# Bacteroides thetaiotaomicron BT_0677 – Thioredoxin (TRX)

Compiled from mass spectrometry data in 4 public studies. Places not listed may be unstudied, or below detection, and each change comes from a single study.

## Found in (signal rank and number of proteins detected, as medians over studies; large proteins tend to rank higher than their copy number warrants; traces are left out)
  cultured cells (Bacteroides thetaiotaomicron with Agathobacter rectalis) | #580 of 2000 (1 study)
  cultured cells | #860 of 1900 (4 studies, 540 to 1400)

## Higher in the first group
  whole cells of Bacteroides thetaiotaomicron VPI-5482 | BT1221 (G6PDH) deletion vs wild type | 3.6× (n=6)
  whole cells of Bacteroides thetaiotaomicron VPI-5482 | rokA (glucokinase) deletion vs wild type | 2.8× (n=5)
  whole cells of Bacteroides thetaiotaomicron VPI-5482 | rokA deletion in ppGpp0 background vs ppGpp0 alone | 2× (n=6)

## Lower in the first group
  Bacteroides thetaiotaomicron VPI-5482 cultures in minimal medium | egg-white protein vs glucose as sole carbon source | 4.3× (n=3)
  whole cells of Bacteroides thetaiotaomicron VPI-5482 | ppGpp0 in rokA deletion vs rokA deletion alone | 1.6× (n=5)